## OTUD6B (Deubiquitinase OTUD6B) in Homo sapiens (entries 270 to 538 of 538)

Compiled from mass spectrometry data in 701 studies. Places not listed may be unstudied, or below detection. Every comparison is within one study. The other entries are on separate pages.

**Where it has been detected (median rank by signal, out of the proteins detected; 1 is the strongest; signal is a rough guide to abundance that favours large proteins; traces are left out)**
brain endothelial cells; rank 3800 of 8500 (1 study)
iPSC-derived neuronal cells; rank 3600 of 7600 (1 study)
neurons; rank 3100 of 5800 (1 study)
colon; rank 2800 of 4800 (1 study)
A1847 cells; rank 2700 of 4400 (1 study)
patient-derived glioblastoma cells; rank 2600 of 4100 (1 study)
MDA-MB-468 cells; rank 3200 of 6200 (4 studies, 2800 to 3800)
A2780 cells; rank 3500 of 7300 (3 studies, 930 to 3800)
melanoma; rank 3600 of 7400 (2 studies, 2800 to 4300)
gastric cancer cell lines; rank 3600 of 7500 (1 study)
kidney endothelial cells; rank 3800 of 8500 (1 study)
choroid plexus organoids; rank 3300 of 6300 (1 study)
T-REx-293 cells; rank 3500 of 7100 (2 studies, 3300 to 3700)
mature monocyte-derived dendritic cells; rank 2600 of 3800 (1 study)
mobilized peripheral blood CD34+ cells; rank 3800 of 8300 (1 study)
BT-474 cells; rank 3300 of 6100 (3 studies, 3200 to 3500)
Burkitt lymphoma tumor; rank 2900 of 4900 (1 study)
exocrine pancreas parenchyma; rank 3200 of 5900 (1 study)
urothelial cells (Homo sapiens with BK polyomavirus); rank 3700 of 7500 (1 study)
OE33 cells; rank 3100 of 5500 (1 study)
A549-ACE2 cells; rank 3200 of 5700 (3 studies, 2900 to 3500)
SK-MEL-28 cells; rank 4400 of 11000 (1 study)
aortic endothelial cells; rank 3900 of 8600 (1 study)
EGI-1 cells; rank 3200 of 5800 (1 study)
iPSC-derived neurons; rank 2900 of 4600 (3 studies, 2200 to 4400)
urothelial cells; rank 3700 of 7500 (1 study)
peripheral blood mononuclear cells; rank 3400 of 6500 (2 studies, 2900 to 3900)
KURAMOCHI cells; rank 3000 of 5100 (1 study)
hippocampus; rank 2800 of 4200 (3 studies, 2700 to 2800)
KM12C cells; rank 3500 of 6800 (1 study)
neural stem cells; rank 3900 of 8400 (2 studies, 3200 to 4600)
MelJuSo cells; rank 3100 of 5000 (2 studies, 2300 to 3800)
Caco-2 cells; rank 3600 of 7100 (2 studies, 2500 to 4800)
BT-549 cells; rank 3600 of 7000 (3 studies, 1100 to 5100)
CD34+ hematopoietic stem/progenitor cells; rank 3600 of 7000 (1 study)
medulloblastoma; rank 3800 of 7700 (2 studies, 3400 to 4200)
SK-N-BE(2) cells (Homo sapiens with Human alphaherpesvirus 3); rank 3200 of 5600 (1 study)
451Lu cells; rank 2700 of 4000 (1 study)
SUM159PT cells; rank 3200 of 5600 (5 studies, 1600 to 3400)
white matter; rank 3100 of 5200 (2 studies, 2200 to 4100)
KM12L4a cells; rank 3300 of 5600 (1 study)
CD8+ CAR-T cells; rank 3500 of 6400 (1 study)
OVCAR-8 cells; rank 3500 of 6300 (2 studies, 3000 to 3900)
diffuse intrinsic pontine glioma cells; rank 2800 of 4100 (1 study)
A549 cells (Homo sapiens with Human adenovirus C serotype 5); rank 3300 of 5600 (1 study)
HT-1080 cells; rank 4000 of 8200 (3 studies, 2700 to 4900)
lung endothelial cells; rank 4000 of 8500 (1 study)
Hs 578T cells; rank 3300 of 5600 (2 studies, 2600 to 4000)
monocyte-derived macrophages; rank 3300 of 5800 (3 studies, 2900 to 3800)
endothelial colony forming cells; rank 4000 of 8300 (1 study)
embryoid bodies; rank 3800 of 7200 (1 study)
luminal progenitor cells; rank 3400 of 5800 (1 study)
AC16 cells; rank 3600 of 6500 (2 studies, 3300 to 3800)
AsPC-1 cells; rank 3200 of 5300 (2 studies, 2300 to 4200)
A549-hACE2 cells (Homo sapiens with Severe acute respiratory syndrome coronavirus 2); rank 3600 of 6700 (1 study)
HaCaT cells; rank 4100 of 8400 (3 studies, 2500 to 4500)
soleus muscle; rank 3000 of 4700 (2 studies, 2500 to 3600)
substantia nigra; rank 3200 of 5200 (1 study)
HFFF-TERT fibroblasts (Homo sapiens with human cytomegalovirus); rank 3800 of 7300 (1 study)
lung; rank 4400 of 9800 (2 studies, 3800 to 5000)
Hep3B2.1-7 cells; rank 3600 of 6600 (1 study)
T2 cells; rank 3100 of 4700 (1 study)
cardiac organoids; rank 3600 of 6600 (1 study)
A549-hACE2 cells; rank 3700 of 6700 (1 study)
OCI-Ly1 cells; rank 4000 of 7900 (1 study)
low-grade serous ovarian carcinoma cell lines; rank 3300 of 5500 (1 study)
GAMG cells; rank 3800 of 7400 (1 study)
Mono-Mac-6 cells; rank 3500 of 6000 (1 study)
stem cell-derived cerebral organoids; rank 3400 of 5600 (1 study)
HepG2 cells; rank 4000 of 7800 (7 studies, 3000 to 5300)
cardiac endothelial cells; rank 4100 of 8400 (1 study)
lung tumor; rank 3700 of 6600 (3 studies, 3300 to 4200)
prefrontal cortex; rank 4200 of 8500 (1 study)
HPAF-II cells; rank 3200 of 4900 (1 study)
RPE1 cells; rank 3200 of 5100 (2 studies, 2600 to 3800)
exocrine pancreas; rank 3700 of 6700 (1 study)
iPSC-derived cardiac cells; rank 3800 of 6800 (1 study)
Flp-In T-REx 293 cells; rank 4200 of 8300 (1 study)
liver; rank 3700 of 6600 (2 studies, 3200 to 4200)
skull; rank 3300 of 5100 (1 study)
tonsil; rank 3200 of 5000 (1 study)
JJN-3 cells; rank 4200 of 8400 (1 study)
iPSC-derived endothelial cells; rank 3800 of 6700 (1 study)
telencephalic organoids; rank 3500 of 5900 (1 study)
vertebra; rank 3500 of 5700 (1 study)
iPSC-derived neural cells; rank 4200 of 8300 (1 study)
SK-OV-3 cells; rank 3200 of 4800 (1 study)
left ventricle; rank 3600 of 5800 (2 studies, 3000 to 4100)
ES-2 cells; rank 3300 of 4800 (1 study)
Ewing sarcoma xenograft tumors (Homo sapiens with Mus musculus); rank 3500 of 5600 (1 study)
fibroblasts; rank 4100 of 7500 (2 studies, 3800 to 4400)
TIG-3 cells; rank 3900 of 6700 (1 study)
DKFZ-BT40 cells; rank 3500 of 5600 (1 study)
hippocampal graft (Homo sapiens with Mus musculus); rank 4100 of 7600 (1 study)
HMy2.C1R cells; rank 4200 of 7700 (1 study)
IMR-90 cells; rank 4100 of 7500 (1 study)
NIH:OVCAR-3 cells; rank 3300 of 4900 (1 study)
blood outgrowth endothelial cells; rank 4300 of 8300 (1 study)
iPSC-derived cardiomyocytes; rank 3800 of 6400 (4 studies, 1100 to 4700)
THP-1 cells (Homo sapiens with Semliki Forest virus); rank 3400 of 4900 (1 study)
liver endothelial cells; rank 4400 of 8400 (1 study)
pelvis bone marrow; rank 3600 of 5500 (1 study)
pancreatic islets; rank 4100 of 6900 (1 study)
dermal microvascular endothelial cells; rank 4000 of 6700 (2 studies, 3600 to 4300)
SEM cells; rank 4400 of 8100 (1 study)
foreskin fibroblasts; rank 4200 of 7200 (1 study)
SaOS-2 cells; rank 3600 of 5400 (2 studies, 2600 to 4600)
HFFF-TERT fibroblasts (Homo sapiens with Vaccinia virus); rank 4100 of 6900 (2 studies, 3700 to 4500)
brain organoids (Homo sapiens with Oropouche virus); rank 3600 of 5200 (1 study)
midbrain organoids; rank 3900 of 6300 (1 study)
granulosa cells; rank 3700 of 5700 (1 study)
memory T cells; rank 3700 of 5500 (1 study)
neural progenitor cells; rank 4200 of 7300 (3 studies, 3100 to 4500)
RC-K8 cells; rank 4400 of 7800 (1 study)
right atrium; rank 3600 of 5200 (1 study)
HEL cells; rank 3700 of 5500 (1 study)
LX-2 cells; rank 4300 of 7300 (2 studies, 3700 to 4800)
HFFF-TERT fibroblasts; rank 4200 of 6900 (2 studies, 3700 to 4600)
intestinal epithelial cell monolayers; rank 3700 of 5500 (1 study)
breast; rank 3900 of 5900 (1 study)
cerebral cortex; rank 4000 of 6200 (2 studies, 3500 to 4400)
differentiated neural progenitor cells; rank 3900 of 5900 (1 study)
AGS cells; rank 3700 of 5300 (3 studies, 3600 to 4000)
BJ-5ta cells; rank 4100 of 6400 (1 study)
lentoid bodies; rank 4700 of 8700 (1 study)
bone marrow mesenchymal stromal cells; rank 3900 of 5800 (1 study)
CD4+ T cells; rank 4500 of 7700 (2 studies, 4300 to 4600)
peripheral blood leukemia cells; rank 3800 of 5600 (3 studies)
1BR3-hTERT cells; rank 4400 of 7400 (1 study)
pancreatic neuroendocrine neoplasm; rank 4300 of 7000 (1 study)
Huh7 cells; rank 4500 of 7600 (7 studies, 2800 to 5000)
SNU-423 cells; rank 4200 of 6600 (1 study)
colon organoids; rank 4500 of 7500 (1 study)
293T cells; rank 4500 of 7600 (1 study)
293T cells (Homo sapiens with Severe acute respiratory syndrome coronavirus 2); rank 4500 of 7600 (1 study)
fibroblasts (Homo sapiens with Murine respirovirus); rank 4400 of 7300 (1 study)
OV231 cells; rank 4400 of 7200 (1 study)
colorectal tumor; rank 5300 of 10000 (1 study)
ovarian tumor; rank 4800 of 8100 (2 studies, 4600 to 5100)
SKOV3-IP1 cells; rank 4300 of 6300 (1 study)
ARPE-19 cells; rank 4900 of 8300 (1 study)
HPAC cells; rank 4300 of 6100 (1 study)
Calu-3 cells (Homo sapiens with Severe acute respiratory syndrome coronavirus 2); rank 4700 of 7400 (3 studies, 4300 to 4800)
KM12 cells; rank 4500 of 6700 (1 study)
K029A cells; rank 4400 of 6600 (1 study)
Caco-2 cells (Homo sapiens with Severe acute respiratory syndrome coronavirus 2); rank 4800 of 7400 (1 study)
EA.hy926 cells; rank 5000 of 7900 (2 studies, 4300 to 5700)
cultured breast cell line; rank 4700 of 6900 (1 study)
Huh7 cells (Homo sapiens with Severe acute respiratory syndrome coronavirus 2); rank 5000 of 7600 (1 study)
renal proximal tubular epithelial cells (Homo sapiens with BK polyomavirus); rank 5000 of 7500 (1 study)
Huh7 cells (Homo sapiens with MERS coronavirus); rank 4800 of 6900 (1 study)
NCI-H929 cells; rank 5400 of 8500 (1 study)
renal proximal tubular epithelial cells; rank 5100 of 7500 (1 study)
head and neck squamous cell carcinoma tumor; rank 5900 of 9200 (1 study)

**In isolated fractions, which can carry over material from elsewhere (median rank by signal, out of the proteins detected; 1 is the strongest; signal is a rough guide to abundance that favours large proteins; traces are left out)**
iPSC-derived motor neurons, synaptosomes; rank 310 of 3300 (1 study)
C91/PL cells, virions (Homo sapiens with Human T-lymphotropic virus 1); rank 410 of 2100 (1 study)
HEK293F cells, cytoplasm; rank 1600 of 5700 (1 study)

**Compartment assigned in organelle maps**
cytosol, including cytoskeleton; HCC827 cells, NCI-H322 cells
proteasome; A549 cells

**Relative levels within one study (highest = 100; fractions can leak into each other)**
haematopoietic and lymphoid cancer cell lines 100, autonomic ganglia cancer cell lines 49, prostate cancer cell lines 47, lung cancer cell lines 44, down to soft tissue cancer cell lines 22
SK-BR-3 cells 100, HCC1954 cells 98, HCC1937 cells 93, BT-549 cells 73, down to HCC1187 cells 49
induced pluripotent stem cells 100, embryoid bodies 61, foreskin fibroblasts 53
RKO cells 100, HT-29 cells 72, induced pluripotent stem cells 54
KG-1 cells 100, ME-1 cells 69, HEL92.1.7 cells 64, MOLM-13 cells 61, down to THP-1 cells 15
SH-4 cells 100, SK-MEL-1 cells 93, A375 cells 74, G-361 cells 57, down to RPMI-7951 cells 39
TT cells 100, COR-L24 cells 75, SU.86.86 cells 53, KYSE-270 cells 45
skull 100, vertebra 81, pelvis 50
SNU-182 cells 100, HuH-1 cells 76, PH5CH hepatocytes 63, PLC/PRF/5 cells 57, down to Huh7 cells 20
K562 cells 100, Jurkat cells 75, LPS141 cells 67, MCF7 cells 59, down to NCI-H1975 cells 31
Panc 10.05 cells 100, SW1990 cells 59, PANC-1 cells 53, AsPC-1 cells 27, down to MIA PaCa-2 cells 10
SNU-182 cells 100, HuH-1 cells 77, PH5CH cells 63, PLC/PRF/5 cells 57, down to Huh7 cells 20
BT-549 cells 100, MCF10A cells 4, MDA-MB-231 cells 3
fractions of HEK293T cells: whole 100, microsomes 72, REEP5-positive ER membrane vesicles 47

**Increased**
22Rv1 prostate cancer cells vs benign RWPE-1 cells, both in MEM [human 22Rv1 prostate cancer cells vs human RWPE-1 benign prostate epithelial cells]: 1.6x (n=3)
EBV infection (2 days) vs uninfected [primary B cells isolated from human peripheral blood and cultured]: 1.5x (n=3)
EBV infection (4 days) vs uninfected [primary B cells isolated from human peripheral blood and cultured]: 1.8x (n=3)
EBV infection (7 days) vs uninfected [primary B cells isolated from human peripheral blood and cultured]: 1.8x (n=3)
EBV infection (14 days) vs uninfected [primary B cells isolated from human peripheral blood and cultured]: 1.8x (n=3)
EBV infection (28 days) vs uninfected [primary B cells isolated from human peripheral blood and cultured]: 1.7x (n=3)
BT-549 triple-negative breast cancer cells vs non-tumorigenic MCF-10A cells [human BT-549 breast cancer cells vs human MCF-10A breast epithelial cells]: 26x (n=9)
SARS-CoV-2 infection (24 h) vs mock [human Calu-3 cells]: 1.7x (n=3)
doxycycline-induced EWSR1-FLI1 knockdown vs untreated [human CHLA-10 Ewing sarcoma cells with doxycycline-inducible EWSR1-FLI1 shRNA]: 2x (n=3)
colorectal cancer tumor vs adjacent normal tissue [colon tissue from colorectal cancer patients]: 1.5x (n=45)
Plasmax vs DMEM culture medium [human CRL-1620 brain cancer cells]: quantified only in Plasmax (n=3)
5 µM FRB44 vs untreated [patient-derived GNS166 glioma stem cells cultured as adherent neural stem cell cultures]: 1.8x (n=4)
5 µM FRB56 vs untreated [patient-derived GNS166 glioma stem cells cultured as adherent neural stem cell cultures]: 1.9x (n=4)
CB039 (24 h) vs DMSO [human HCT-116 colon cancer cells]: 1.6x (n=4)
CB093 (24 h) vs DMSO [human HCT-116 colon cancer cells]: 1.6x (n=4)
iPSC 201B7 vs parental dermal fibroblasts [human induced pluripotent stem cells 201B7 vs human dermal fibroblasts HDF1388 in culture]: 3.2x (n=3)
hepatocellular carcinoma tumor vs adjacent non-tumor tissue [liver tissue from patients with hepatocellular carcinoma]: 2.3x (n=124)
LNCaP prostate cancer cells vs benign RWPE-1 cells, both in MEM [human LNCaP prostate cancer cells vs human RWPE-1 benign prostate epithelial cells]: 2x (n=3)
long-term estrogen-deprived (LTED) vs parental, both serum-starved and unstimulated [human MCF7 breast cancer cells]: 1.7x (n=3)
tamoxifen-resistant (TAMR) vs parental, both serum-starved and unstimulated [human MCF7 breast cancer cells]: 2x (n=3)
long-term estrogen-deprived (LTED) cells in their own estrogen-free medium vs parental cells in normal medium [human MCF7 breast cancer cells]: 1.5x (n=3)
tamoxifen-resistant (TAMR) cells with 4-hydroxytamoxifen vs parental cells in normal medium [human MCF7 breast cancer cells]: 1.6x (n=3)
long-term estrogen deprivation vs parental regular medium [human MCF7 breast cancer cells]: 1.6x (n=3)
formalin-fixed paraffin-embedded vs fresh frozen preservation [WHO grade I meningioma tumour tissue from patients]: 1.6x (n=8)
IGF1 supplementation vs none, day 3 of differentiation [primary human myotubes differentiated in culture from skeletal muscle myoblasts in serum-free medium]: 2.5x (n=4)
IGF1 supplementation vs none, day 9 of differentiation [primary human myotubes differentiated in culture from skeletal muscle myoblasts in serum-free medium]: 3.2x (n=4)
IGF1 supplementation vs none, day 10 of differentiation [primary human myotubes differentiated in culture from skeletal muscle myoblasts in serum-free medium]: 3.9x (n=4)
doxycycline-induced CDS2 knockout vs DMSO vehicle [human OMM2.5 uveal melanoma cells expressing Cas9 with a doxycycline-inducible CDS2 sgRNA]: 1.4x (n=3)
PC3 prostate cancer cells vs benign RWPE-1 cells, both in MEM [human PC3 prostate cancer cells vs human RWPE-1 benign prostate epithelial cells]: 2.5x (n=3)
2 days after wounding vs 1 day after wounding [full-thickness skin biopsies from leg wounds of healthy older adults]: 1.5x (n=14)
chronic vs acute stimulation at day 6 [in vitro stimulated primary human T cells]: 1.9x (n=3)
chronic vs acute stimulation at day 8 [in vitro stimulated primary human T cells]: 1.9x (n=3)

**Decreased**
ITM2B knockdown vs control [migrasomes purified from human 786-O renal carcinoma cells]: 1.9x (n=3)
4 Gy ionizing radiation vs unirradiated, both PRDX6 knockdown [human A549 lung carcinoma cells]: 1.7x (n=3)
PRDX6 knockdown vs control siRNA, both with 4 Gy ionizing radiation [human A549 lung carcinoma cells]: 1.6x (n=3)
TGS1 knockdown vs control shRNA [human acute myeloid leukaemia cells]: 1.8x (n=3)
osteogenic induction for 14 days vs growth medium (day 0), mock control cells [human ASC/TERT1 adipose-derived mesenchymal stem cells carrying an empty vector]: 1.7x (n=3)
c9+FTLD-TDP vs healthy control [brain tissue from human donors]: 2.5x (n=10)
tazemetostat vs DMSO, wild-type HIV-1 infection [human CD4+ T cells infected in vitro with wild-type HIV-1]: 1.5x (n=6)
cortical organoids (BrainPhys medium) vs undifferentiated iPSCs [10-week cortical organoids differentiated from human induced pluripotent stem cells vs human induced pluripotent stem cells (UCLiOO017-A-1 line)]: 2x (n=3)
embryoid bodies vs iPSCs [embryoid bodies differentiated from human hi12 iPSCs vs human hi12 induced pluripotent stem cells]: 1.6x (n=3)
embryoid body differentiation vs undifferentiated stem cells [embryoid bodies differentiated from human HS980 embryonic stem cells vs human HS980 embryonic stem cells]: 1.3x (n=3)
chronic heat stress 39 °C for 4 days vs 37 °C, wild type [human HEK293T cells]: 1.5x (n=3)
Ngn2-induced neurons (18 days) vs hiPSCs [human hiPSC-derived Ngn2-induced neurons vs human hiPSCs]: 2.4x (n=2)
day 1 vs day 0 of neuronal differentiation [H9 human embryonic stem cells differentiating into induced neurons by NGN2 induction]: 1.3x (n=2)
day 2 vs day 0 of neuronal differentiation [H9 human embryonic stem cells differentiating into induced neurons by NGN2 induction]: 1.8x (n=2)
day 4 vs day 0 of neuronal differentiation [H9 human embryonic stem cells differentiating into induced neurons by NGN2 induction]: 2x (n=2)
day 6 vs day 0 of neuronal differentiation [H9 human embryonic stem cells differentiating into induced neurons by NGN2 induction]: 2.1x (n=2); this study has 3 more such comparisons
day 14 of neuronal induction vs undifferentiated iPSCs [human iPSC-derived cells carrying doxycycline-inducible NGN2, cultured feeder-free]: 1.7x (n=3)
day 17 of differentiation vs day 0 [human induced pluripotent stem cells differentiated into keratinocytes in culture]: 1.8x (n=5)
day 5 vs day 0 of doxycycline-induced NGN3 differentiation [human NGN3-inducible iPSC-derived neurons (NGN3m line) differentiated in culture]: 1.7x (n=3)
day 5 vs day 3 of doxycycline-induced NGN3 differentiation [human NGN3-inducible iPSC-derived neurons (NGN3m line) differentiated in culture]: 1.6x (n=3)
day 7 of differentiation vs day 0 iPSCs [human Ff-I01 iPSCs differentiated into hepatocyte-like cells in 2D culture]: 1.3x (n=3)
day 11 of differentiation vs day 0 iPSCs [human Ff-I01 iPSCs differentiated into hepatocyte-like cells in 2D culture]: 2x (n=3)
day 13 of differentiation vs day 0 iPSCs [human Ff-I01 iPSCs differentiated into hepatocyte-like cells in 2D culture]: 2.3x (n=3)
day 17 of differentiation vs day 0 iPSCs [human Ff-I01 iPSCs differentiated into hepatocyte-like cells in 2D culture]: 3.5x (n=2)
day 21 of differentiation vs day 0 iPSCs [human Ff-I01 iPSCs differentiated into hepatocyte-like cells in 2D culture]: 2.8x (n=3)
chronic BRAF-inhibitor resistant vs parental, both DMSO-treated [human K029A melanoma cells]: 1.5x (n=3)
PMA vs untreated, in SNORD91A-inactivated cells [human K562 cells with SNORD91A gene inactivated]: 1.6x (n=4)
MALAT1 knockdown vs negative control [human LM3 hepatocellular carcinoma cells]: quantified only in control (n=3)
day 15 of differentiation vs day 0, wild type [human LUHMES cells differentiated towards neurons in culture]: 1.9x (n=3)
palbociclib (7 days) vs DMSO, in serum-containing medium [human MDA-MB-231 breast cancer cells]: 1.3x (n=2)
day 21 neural stem cells vs day 0 iPSCs [3D neural stem cell spheroids derived from human SBAD2 iPSCs by neural induction vs human SBAD2 induced pluripotent stem cells]: quantified only in hiPSC D0 (n=5)
5 uM brequinar (24 h) vs DMSO [human PaTu-8902 pancreatic cancer cells]: 1.4x (n=3)
500 nM brequinar (7 days) vs DMSO [human PaTu-8902 pancreatic cancer cells]: 1.3x (n=3)
long-term zinc treatment vs untreated [human PC-3 prostate cancer cells]: 1.7x (n=3)
500 nM decitabine vs untreated [human SKOV3-IP1 ovarian cancer cells]: 2.1x (n=3)
MZ1-resistant vs parental [human SUM159 breast cancer cells]: 1.6x (n=4)
CPSF6 knockdown vs non-silencing control, both at 37 °C [human U-2 OS osteosarcoma cells]: 1.9x (n=4)
CPSF6 knockdown vs non-silencing control, both at 32 °C [human U-2 OS osteosarcoma cells]: 1.7x (n=4)
CPSF6 knockdown vs non-silencing control, both at 39 °C [human U-2 OS osteosarcoma cells]: 2.1x (n=4)
TA shRNA knockdown vs no knockdown, both with doxycycline for 9 days [human WaGa Merkel cell carcinoma cells]: 1.8x (n=3)

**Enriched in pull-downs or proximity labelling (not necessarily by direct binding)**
HA-Ub-PA probe pull-down vs no-probe control [anti-HA pull-downs of lysate from human BT549 breast cancer cells]: quantified only in HA-Ub-PA probe (n=2)
HA-Ub-VME probe pull-down vs no-probe control [anti-HA pull-downs of lysate from human BT549 breast cancer cells]: quantified only in HA-Ub-VME probe (n=2)
AMP-Rlig1 pull-down vs bead control, unstressed cells [pull-downs with recombinant AMP-Rlig1 from lysates of human HEK293 Rlig1-knockout cells vs pull-downs with beads alone from lysates of human HEK293 Rlig1-knockout cells]: quantified only in AMP-Rlig1 (n=3)
K57A-Rlig1 pull-down vs bead control, unstressed cells [pull-downs with recombinant K57A-Rlig1 from lysates of human HEK293 Rlig1-knockout cells vs pull-downs with beads alone from lysates of human HEK293 Rlig1-knockout cells]: quantified only in K57A-Rlig1 (n=3)
GlcNAz labeling vs no GlcNAz [GlcNAz click-chemistry pull-downs from human HEK293T cells]: 9.7x (n=3)
anti-SSBP1 antibody vs control IgG [antibody-guided proximity-labeling pull-downs from human HEK293T cells]: quantified only in SSBP1 antibody (n=3)
APEX2-HspB2 with equimolar HspB3 vs APEX2-NLS control [streptavidin pull-downs of biotinylated proteins from human HEK293T cells]: quantified only in HspB2 + HspB3 equimolar (n=2)
TLR7 probe vs IgG control [streptavidin pull-downs of cell-surface proximity-labelled human MEL562 melanoma cells]: 6.6x (n=3)
HA-Ub-PA probe pull-down vs no-probe control [anti-HA pull-downs from human SH-SY5Y neuroblastoma cell lysates]: quantified only in probe, DMSO (n=2)

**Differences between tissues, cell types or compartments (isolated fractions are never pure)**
nucleus vs cytosol, resting cells [Homo sapiens CD4+ T cells]: 3.5x lower (n=3)
membrane/organelle fraction vs cytosol, resting cells [Homo sapiens CD4+ T cells]: 2.9x lower (n=3)
fibroblasts vs iPSCs [Homo sapiens]: 1.8x lower (n=3)
microsomes vs cell lysate [human HEK293T cells expressing cleavable epitope-tagged REEP5]: 1.5x lower (n=3)
HepG2 cells vs PH5CH hepatocytes [Homo sapiens]: 2.6x lower (n=3)
HLE cells vs PH5CH hepatocytes [Homo sapiens]: 1.8x lower (n=3)
HT-29 cells vs iPSCs [Homo sapiens]: 1.3x higher (n=3)
Huh-7 Lunet hepatoma cells vs HEK293 cells [Homo sapiens]: quantified only in HEK293 (n=4)
PC3 vs 22RV1 cells, both vehicle controls in full medium [Homo sapiens]: 5.6x higher (n=2)
RKO cells vs iPSCs [Homo sapiens]: 1.8x higher (n=3)
skull vs pelvis [Homo sapiens]: 1.9x higher (n=15)

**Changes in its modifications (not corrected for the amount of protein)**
Y272 tyrosine phosphorylation (Q8N6M0): CSK inhibitor (120 min) vs DMSO [human DOHH2 B-cell lymphoma cells]: 1.6x lower (n=3)
Y272 phosphotyrosine (Q8N6M0): pirtobrutinib vs DMSO in wild-type BTK cells [human TMD8 lymphoma cells expressing BTK]: 1.9x lower (n=2)
Y272 phosphotyrosine (Q8N6M0): pirtobrutinib vs DMSO in BTK L528W cells [human TMD8 lymphoma cells expressing BTK]: 1.7x lower (n=3)